choloylglycine hydrolase, putative (MSMEG_5454), Mycolicibacterium smegmatis

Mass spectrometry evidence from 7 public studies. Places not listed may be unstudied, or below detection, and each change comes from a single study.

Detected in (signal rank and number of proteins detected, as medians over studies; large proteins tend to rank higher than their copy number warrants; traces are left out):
- cultured cells [rank 1000 of 3200 (6 studies, 850 to 1400)]

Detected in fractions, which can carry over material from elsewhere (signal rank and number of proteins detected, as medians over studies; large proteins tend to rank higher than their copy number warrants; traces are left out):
- cultured cells, soluble fraction [rank 360 of 1600 (1 study)]

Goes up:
- heat shock 45 °C for 3 h vs 37 °C, wild type [Mycolicibacterium smegmatis MC2 155 cultures grown in 7H9 medium]: 1.8× (n=3)